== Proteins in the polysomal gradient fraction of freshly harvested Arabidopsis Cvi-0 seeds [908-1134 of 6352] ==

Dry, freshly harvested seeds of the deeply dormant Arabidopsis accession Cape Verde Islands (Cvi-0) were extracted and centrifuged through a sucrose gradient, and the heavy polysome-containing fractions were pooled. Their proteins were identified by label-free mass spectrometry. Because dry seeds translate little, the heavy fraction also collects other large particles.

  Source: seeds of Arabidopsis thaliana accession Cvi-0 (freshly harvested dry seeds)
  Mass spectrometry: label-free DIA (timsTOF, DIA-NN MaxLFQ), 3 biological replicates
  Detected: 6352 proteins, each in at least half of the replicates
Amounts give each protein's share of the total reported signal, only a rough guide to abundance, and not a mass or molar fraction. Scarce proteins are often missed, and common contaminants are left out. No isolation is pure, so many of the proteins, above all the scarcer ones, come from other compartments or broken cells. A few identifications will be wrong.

rank	gene	description	abundance (ppm)	usual_location
908	GAMMACAL1/GAMMACAL2	Gamma carbonic anhydrase-like 1, mitochondrial	160	mitochondrion
909	TWD40-2	Transducin/WD40 repeat-like superfamily protein	160	
910	PGRL1A	PGR5-like protein 1A, chloroplastic	160	plastid and chloroplast
911	BIG5	Brefeldin A-inhibited guanine nucleotide-exchange protein 5	160	cytoplasm and cytosol
912	At4g12130	Putative transferase At4g12130, mitochondrial	160	mitochondrion
913	RBL15	Rhomboid-like protein 15	160	membrane
914	At3g55800	Sedoheptulose-1,7-bisphosphatase, chloroplastic	160	plastid and chloroplast
915	CAP1	Cyclase-associated protein 1	160	
916	PSBO1/PSBO2	Oxygen-evolving enhancer protein 1-1, chloroplastic	150	plastid and chloroplast
917	MPA1	Puromycin-sensitive aminopeptidase	150	
918	At2g33220	NADH dehydrogenase [ubiquinone] 1 alpha subcomplex subunit 13-B	150	mitochondrion
919	RPL18AC	Large ribosomal subunit protein eL20x	150	
920	UBC28	Ubiquitin-conjugating enzyme E2 28	150	
921	PRA1B4	PRA1 family protein B4	150	endosome membrane
922	GET3A	ATPase GET3A	150	cytoplasm and cytosol
923	PDE334	AT4g32260/F10M6_100	150	
924	HIPL1	HIPL1 protein	150	cell membrane
925	ASNAP2	Alpha-soluble NSF attachment protein 2	150	membrane
926	PRXIIF	Peroxiredoxin-2F, mitochondrial	150	mitochondrion
927	GLT1	Glutamate synthase 1 [NADH], chloroplastic	150	plastid and chloroplast
928	RPL18C	Large ribosomal subunit protein eL18x	150	
929	XPO1B	Protein EXPORTIN 1B	150	nucleus and nuclear pore complex
930	RPN12A	26S proteasome non-ATPase regulatory subunit 8 homolog A	150	
931	MAB16.4	Transmembrane protein	150	
932	ND2	NADH-ubiquinone oxidoreductase chain 2	150	mitochondrion
933	CYP73A5	Trans-cinnamate 4-monooxygenase	150	membrane
934	CAS1	Cycloartenol synthase	150	
935	HP30-1	Chloroplastic import inner membrane translocase subunit HP30-1	150	plastid and chloroplast
936	IBR3	Probable acyl-CoA dehydrogenase IBR3	150	peroxisome
937	SKU5	Monocopper oxidase-like protein SKU5	150	secreted and cell wall
938	At3g28720	Transmembrane protein	150	
939	TIC40	Protein TIC 40, chloroplastic	150	plastid and chloroplast
940	C/VIF1	Cell wall / vacuolar inhibitor of fructosidase 1	150	vacuole
941	CPN20	20 kDa chaperonin, chloroplastic	150	plastid and chloroplast
942	UPL1/UPL2	E3 ubiquitin-protein ligase UPL1	150	
943	NOT10	AT5g35440/MOK9_2	150	
944	RPL11	Large ribosomal subunit protein uL11c	150	plastid and chloroplast
945	MLE8.5	At5g24130	150	
946	APF2	Aspartyl protease family protein 2	150	
947	PRS5	Ribose-phosphate pyrophosphokinase 5, chloroplastic	150	plastid and chloroplast
948	GGAT1/GGAT2	Glutamate--glyoxylate aminotransferase 1	150	peroxisome
949	YchF1	Obg-like ATPase 1	150	cytoplasm and cytosol
950	EXO84C	Exocyst complex component EXO84C	150	
951	PLP3	Patatin-like protein 3	150	cytoplasm
952	At3g09800/At4g08520/At1g60970	Coatomer subunit zeta-2	150	cytoplasm and Golgi
953	ALBA1	Alba DNA/RNA-binding protein	150	
954	EXPB1	Expansin-B1	150	secreted and cell wall
955	At5g45160	Protein ROOT HAIR DEFECTIVE 3 homolog 2	150	endoplasmic reticulum
956	IPS2	Inositol-3-phosphate synthase isozyme 2	150	cytoplasm
957	AAO4	Aldehyde oxidase 4	150	cytoplasm
958	RPN2B	26S proteasome non-ATPase regulatory subunit 1 homolog B	150	
959	NLP3	Omega-amidase, chloroplastic	150	plastid and chloroplast
960	VHA-C	V-type proton ATPase subunit C	150	vacuole
961	RPN3B	26S proteasome non-ATPase regulatory subunit 3 homolog B	150	
962	At1g09500	At1g09500/F14J9_16	150	
963	IPMS1	2-isopropylmalate synthase 1, chloroplastic	150	plastid and chloroplast
964	FBA2	Fructose-bisphosphate aldolase 2, chloroplastic	140	plastid and chloroplast
965	GLN2	Glutamine synthetase, chloroplastic/mitochondrial	140	plastid and chloroplast
966	HCF136	Photosystem II stability/assembly factor HCF136, chloroplastic	140	plastid and chloroplast
967	At2g24580	Probable sarcosine oxidase	140	
968	TIF3F1	Eukaryotic translation initiation factor 3 subunit F	140	cytoplasm
969	At3g18570	Oleosin family protein	140	
970	MMT1	Methionine S-methyltransferase	140	cytoplasm
971	PHB2	Prohibitin-2, mitochondrial	140	mitochondrion
972	GPT1	Glucose-6-phosphate/phosphate translocator 1, chloroplastic	140	plastid and chloroplast
973	TRN1	Transportin-1	140	cytoplasm and nucleus
974	PTAC16	Protein PLASTID TRANSCRIPTIONALLY ACTIVE 16, chloroplastic	140	plastid and chloroplast
975	STR1	Thiosulfate/3-mercaptopyruvate sulfurtransferase 1, mitochondrial	140	mitochondrion
976	CYP20-3	Peptidyl-prolyl cis-trans isomerase CYP20-3, chloroplastic	140	plastid and chloroplast
977	COG8	Conserved oligomeric Golgi complex subunit 8	140	Golgi
978	At3g08840	D-alanine-D-alanine ligase family	140	
979	atpF	ATP synthase subunit b, chloroplastic	140	plastid and chloroplast
980	At5g10580	DUF599 domain-containing protein	140	
981	SMT2	24-methylenesterol C-methyltransferase 2	140	
982	CLPR4	ATP-dependent Clp protease proteolytic subunit-related protein 4, chloroplastic	140	plastid and chloroplast
983	ECA1/ECA4	Calcium-transporting ATPase 1, endoplasmic reticulum-type	140	endoplasmic reticulum
984	PIP2-7	Aquaporin PIP2-7	140	cell membrane
985	HPAT1	Hydroxyproline O-arabinosyltransferase 1	140	Golgi
986	MTHFR1	Methylenetetrahydrofolate reductase (NADH) 1	140	
987	SEC24B	Protein transport protein SEC24 B	140	cytoplasmic vesicle and copii-coated vesicle membrane
988	PCK2/PCK1	Phosphoenolpyruvate carboxykinase (ATP) 2	140	cytoplasm
989	PLDALPHA1	Phospholipase D alpha 1	140	cytoplasm and cell membrane
990	At2g21870	Probable ATP synthase 24 kDa subunit, mitochondrial	140	mitochondrion
991	GRF3	14-3-3-like protein GF14 psi	140	cytoplasm and nucleus
992	HSP70-9	Heat shock 70 kDa protein 9, mitochondrial	140	mitochondrion and cytoplasm
993	CDS1	Phosphatidate cytidylyltransferase 1	140	membrane
994	VEP1	3-oxo-Delta(4,5)-steroid 5-beta-reductase	140	
995	At4g13360	3-hydroxyisobutyryl-CoA hydrolase-like protein 3, mitochondrial	140	mitochondrion
996	PPC2	Phosphoenolpyruvate carboxylase 2	140	cytoplasm
997	PGMP	Phosphoglucomutase, chloroplastic	140	plastid and chloroplast
998	GLYR1	Glyoxylate/succinic semialdehyde reductase 1	140	cytoplasm and cytosol
999	GDH2	Glutamate dehydrogenase 2	140	mitochondrion
1000	At3g02740	Eukaryotic aspartyl protease family protein	140	
1001	At4g33740	Myb-like protein X	140	
1002	RPL5	Large ribosomal subunit protein uL5c	140	plastid and chloroplast
1003	ANN1	Annexin D1	140	cytoplasm and cytosol
1004	DER1	Derlin-1	140	endoplasmic reticulum
1005	COQ9	Ubiquinone biosynthesis protein	140	
1006	RPS10A	Small ribosomal subunit protein eS10z	140	cytoplasm
1007	MRO11.7	GPI-anchored adhesin-like protein	140	
1008	SUC2	Sucrose transport protein SUC2	140	cell membrane
1009	DRP3B	Dynamin-related protein 3B	140	mitochondrion and peroxisome
1010	RPL10A	Large ribosomal subunit protein uL16z	140	cytoplasm and nucleus
1011	FUC95A	Alpha-L-fucosidase 2	140	secreted and extracellular space
1012	FIGL1	ATPase family AAA domain-containing protein FIGL1	140	nucleus
1013	At4g36190	At4g36190	140	
1014	CBR1	NADH--cytochrome b5 reductase 1	140	mitochondrion
1015	BXL1	Beta-D-xylosidase 1	140	secreted and extracellular space
1016	At1g60710	Probable aldo-keto reductase 4	140	
1017	TGD4	Protein TRIGALACTOSYLDIACYLGLYCEROL 4, chloroplastic	140	plastid and chloroplast
1018	EIF4A3	Eukaryotic initiation factor 4A-III homolog	140	nucleus and nucleoplasm
1019	CSP1	Cold shock protein 1	140	nucleus and cytoplasm
1020	ASE1/ASE2	Amidophosphoribosyltransferase 1, chloroplastic	140	plastid and chloroplast
1021	RE	Protein RETICULATA, chloroplastic	140	plastid and chloroplast
1022	TIL	Temperature-induced lipocalin-1	140	cell membrane and cytoplasm
1023	At5g45310	AT5g45310/K9E15_9	140	
1024	AGAL1	Alpha-galactosidase 1	140	secreted and cell wall
1025	EIF6-2	Eukaryotic translation initiation factor 6-2	130	cytoplasm and nucleus
1026	CARB	Carbamoyl phosphate synthase arginine-specific large chain, chloroplastic	130	plastid and chloroplast
1027	BETAC-AD/BETAB-AD	Beta-adaptin-like protein C	130	Golgi and cytoplasmic vesicle
1028	At4g02580	NADH dehydrogenase [ubiquinone] flavoprotein 2, mitochondrial	130	mitochondrion
1029	MED24.18	Thioredoxin family protein	130	
1030	At2g25520	Probable sugar phosphate/phosphate translocator At2g25520	130	membrane
1031	At5g11560	ER membrane protein complex subunit 1	130	
1032	MVD2/MVD1	Diphosphomevalonate decarboxylase MVD2, peroxisomal	130	peroxisome
1033	CYP71A15	Cytochrome P450 71A15	130	membrane
1034	RPL24	Large ribosomal subunit protein uL24c	130	plastid and chloroplast
1035	DRP2A	Dynamin-2A	130	cytoplasm and cytosol
1036	At3g25160	At3g25160	130	
1037	SYP51	Syntaxin-51	130	Golgi and prevacuolar compartment membrane
1038	NAGLU	Alpha-N-acetylglucosaminidase	130	
1039	At3g08960	ARM repeat superfamily protein	130	
1040	At1g07080	At1g07080/F10K1_15	130	
1041	EXL3	Protein EXORDIUM-like 3	130	secreted and extracellular space
1042	PMEI6	Pectinesterase inhibitor 6	130	secreted and extracellular space
1043	SKS4	At4g22010	130	
1044	MMN10.21	K-stimulated pyrophosphate-energized sodium pump protein	130	
1045	SEC3A	Exocyst complex component SEC3A	130	cytoplasm and cytosol
1046	TMN7	Transmembrane 9 superfamily member 7	130	endosome membrane and Golgi
1047	NSF	Vesicle-fusing ATPase	130	cytoplasm
1048	At5g15910	NAD(P)-binding Rossmann-fold superfamily protein	130	
1049	F18E5.200	AT4g21580/F18E5_200	130	
1050	RPS4B/RPS4A	Small ribosomal subunit protein eS4y	130	cytoplasm
1051	rpl14	Large ribosomal subunit protein uL14c	130	plastid and chloroplast
1052	AGT2	Alanine--glyoxylate aminotransferase 2 homolog 1, mitochondrial	130	mitochondrion
1053	RRA3	Arabinosyltransferase RRA3	130	Golgi
1054	At5g55070	Dihydrolipoyllysine-residue succinyltransferase component of 2-oxoglutarate dehydrogenase complex 1, mitochondrial	130	mitochondrion
1055	At3g12260	NADH dehydrogenase [ubiquinone] 1 alpha subcomplex subunit 6	130	mitochondrion
1056	SSL12	Protein STRICTOSIDINE SYNTHASE-LIKE 12	130	vacuole
1057	T19K24.17	Molybdenum cofactor sulfurase family protein	130	
1058	BRR2A	DExH-box ATP-dependent RNA helicase DExH12	130	nucleus
1059	TRS130	Trafficking protein particle complex II-specific subunit 130 homolog	130	Golgi and early endosome
1060	GNAT8	GCN5-related N-acetyltransferase 8	130	cytoplasm and nucleus
1061	GLO3/GLO4	Peroxisomal (S)-2-hydroxyacid oxidase GLO3	130	peroxisome
1062	GH3.15	Indole-3-acetic acid-amido synthetase GH3.15	130	
1063	DL4130C	Transmembrane protein	130	
1064	CATHB3	Cathepsin B-like protease 3	130	vacuole
1065	AAE5	Probable acyl-activating enzyme 5, peroxisomal	130	peroxisome
1066	NOP56	Nucleolar protein 56	130	
1067	HSP70-17	Heat shock 70 kDa protein 17	130	endoplasmic reticulum
1068	F22D16.19	F22D16.19 protein	130	
1069	OMT1	Flavone 3'-O-methyltransferase 1	130	cytoplasm and nucleus
1070	ACCT1	Acetyl-CoA acetyltransferase 1	130	cytoplasm and peroxisome
1071	OEP61	Outer envelope protein 61	130	endoplasmic reticulum and plastid
1072	UGGT	UDP-glucose:glycoprotein glucosyltransferase	130	endoplasmic reticulum
1073	NAT5	Nucleobase-ascorbate transporter 5	130	membrane
1074	FAB2	Stearoyl-[acyl-carrier-protein] 9-desaturase 7, chloroplastic	130	plastid and chloroplast
1075	GLX2-2	Hydroxyacylglutathione hydrolase cytoplasmic	130	cytoplasm
1076	PSL5	Probable glucan 1,3-alpha-glucosidase	130	endoplasmic reticulum
1077	ECR1	NEDD8-activating enzyme E1 catalytic subunit	130	nucleus
1078	SGR1/SGR2	Magnesium dechelatase SGR1, chloroplastic	130	plastid and chloroplast
1079	ACLA-3	ATP-citrate synthase alpha chain protein 3	130	cytoplasm and cytosol
1080	TGD2	Protein TRIGALACTOSYLDIACYLGLYCEROL 2, chloroplastic	130	plastid and chloroplast
1081	DDB1B	DNA damage-binding protein 1b	130	nucleus
1082	LACS9	Long chain acyl-CoA synthetase 9, chloroplastic	130	plastid and chloroplast
1083	At5g19150	ATP-dependent (S)-NAD(P)H-hydrate dehydratase	130	plastid and chloroplast
1084	MTK	Methylthioribose kinase	130	
1085	NAA15	N-terminal acetyltransferase A complex auxiliary subunit NAA15	130	
1086	HST1	Protein HASTY 1	120	nucleus
1087	SBP2	Selenium-binding protein 2	120	
1088	PAA2	Proteasome subunit alpha type-6-B	120	cytoplasm and nucleus
1089	RPS2A/RPS2B	Small ribosomal subunit protein uS5z	120	
1090	GSH1	Glutamate--cysteine ligase, chloroplastic	120	plastid and chloroplast
1091	At5g50170	C2 and GRAM domain-containing protein At5g50170	120	membrane
1092	GLO2	Glycolate oxidase 2	120	peroxisome
1093	GSTF9	Glutathione S-transferase F9	120	cytoplasm and cytosol
1094	PV42A	SNF1-related protein kinase regulatory subunit gamma-like PV42a	120	
1095	SKS6	SKU5-similar 6	120	
1096	At5g27970	ARM repeat superfamily protein	120	
1097	CHI1	Chalcone--flavanone isomerase 1	120	
1098	HP30-2	Chloroplastic import inner membrane translocase subunit HP30-2	120	mitochondrion and plastid
1099	At1g29880	Glycine--tRNA ligase, mitochondrial 1	120	mitochondrion and cytoplasm
1100	TIF3H1	Eukaryotic translation initiation factor 3 subunit H	120	cytoplasm
1101	At5g10920	Argininosuccinate lyase, chloroplastic	120	plastid and chloroplast
1102	PUX10	Plant UBX domain-containing protein 10	120	
1103	At5g22810	GDSL esterase/lipase At5g22810	120	secreted
1104	PATL3	Patellin-3	120	membrane and cytoplasm
1105	GRV2	DnaJ homolog subfamily C GRV2	120	endosome membrane
1106	AHA2/AHA1	ATPase 2, plasma membrane-type	120	cell membrane
1107	PAC1	Proteasome subunit alpha type-4-A	120	cytoplasm and nucleus
1108	PDH-E1 ALPHA	Pyruvate dehydrogenase E1 component subunit alpha-3, chloroplastic	120	plastid and chloroplast
1109	SCD2	Coiled-coil domain-containing protein SCD2	120	cell membrane and cytoplasmic vesicle
1110	NOT1	Transcription regulator	120	
1111	At3g15180	ARM repeat superfamily protein	120	
1112	CYFBP	Fructose-1,6-bisphosphatase, cytosolic	120	cytoplasm and nucleus
1113	DOX1	Alpha-dioxygenase 1	120	lipid droplet
1114	SEC15B	Exocyst complex component SEC15B	120	cytoplasm and cytosol
1115	At3g52300	ATP synthase subunit d, mitochondrial	120	mitochondrion
1116	CYP51G1	Sterol 14-demethylase	120	membrane
1117	HPR2	Glyoxylate/hydroxypyruvate reductase A HPR2	120	cytoplasm
1118	RGP2	UDP-arabinopyranose mutase 2	120	cytoplasm and cytosol
1119	NCL	Sodium/calcium exchanger NCL	120	cell membrane and vacuole
1120	RABB1B	Ras-related protein RABB1b	120	cell membrane
1121	KDSA2	2-dehydro-3-deoxyphosphooctonate aldolase 2	120	cytoplasm
1122	CBSCBS2	SNF1-related protein kinase regulatory subunit gamma-1-like	120	
1123	At3g03320	At3g03320	120	
1124	At4g29480	AT4g29480/F17A13_300	120	
1125	THO2	THO complex subunit 2	120	nucleus
1126	At4g30600	AT4g30600/F17I23_60	120	
1127	AKHSDH1	Bifunctional aspartokinase/homoserine dehydrogenase 1, chloroplastic	120	plastid and chloroplast
1128	T12C14_60	Carbohydrate-binding-like fold	120	
1129	NPF8.3	Protein NRT1/ PTR FAMILY 8.3	120	vacuole
1130	PAP1	Probable plastid-lipid-associated protein 1, chloroplastic	120	plastid and chloroplast
1131	PDR2	Probable manganese-transporting ATPase PDR2	120	endoplasmic reticulum
1132	At1g21440	At1g21440	120	
1133	CYP702A6	Cytochrome P450, family 702, subfamily A, polypeptide 6	120	
1134	MLP28	MLP-like protein 28	120	